# Metabolite changes after RBP42 knockdown in bloodstream-form Trypanosoma brucei

RBP42 is an RNA-binding protein of trypanosomes that associates with mRNAs, including many that encode enzymes of central carbon and energy metabolism. Bloodstream-form Trypanosoma brucei (Lister 427) carrying a Ty1-tagged, conditionally depletable RBP42 were sampled before depletion and after two days of RBP42 depletion. Small polar metabolites of central carbon metabolism, amino acids, nucleotides and cofactors were measured by targeted HILIC mass spectrometry in negative ion mode. Bloodstream-form parasites rely mainly on glycolysis for ATP.

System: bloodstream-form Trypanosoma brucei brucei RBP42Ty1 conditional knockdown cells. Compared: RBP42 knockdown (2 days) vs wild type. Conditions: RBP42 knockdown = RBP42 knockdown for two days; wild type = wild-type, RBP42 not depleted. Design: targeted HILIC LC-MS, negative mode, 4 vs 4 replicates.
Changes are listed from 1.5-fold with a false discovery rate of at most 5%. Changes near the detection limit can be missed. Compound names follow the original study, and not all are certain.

Of 138 compounds tested, 1 was higher and 21 lower in “RBP42 knockdown” than in “wild type”.

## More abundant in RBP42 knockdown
molecule	fold_change
2-Oxoglutaric acid	2.4×

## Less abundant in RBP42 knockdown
name	fold_change
NADP+	5×
Leucic acid	4.2×
S-Adenosylmethionine	3.7×
N-Acetylmethionine	3.4×
Coenzyme A	2.6×
UDP	2.5×
CMP	2.5×
Thiamine pyrophosphate	2.3×
Cystathionine	2.3×
Ribose phosphate	2.2×
Fructose 1,6-bisphosphate	2×
Guanine	2×
CDP-choline	2×
UMP	2×
Succinic acid	1.9×
ADP	1.8×
NAD+	1.6×
Glycerol 3-phosphate	1.6×
Adenine	1.6×
Phosphocholine	1.6×
GMP	1.6×

2-Oxoglutaric acid rises, while a broad set of nucleotides (UDP, CMP, UMP, GMP, ADP), cofactors (NADP+, NAD+, coenzyme A, thiamine pyrophosphate, S-adenosylmethionine) and glycolysis-linked intermediates (fructose 1,6-bisphosphate, glycerol 3-phosphate, ribose phosphate) fall. The control is the same engineered line before depletion rather than an unmodified parental strain.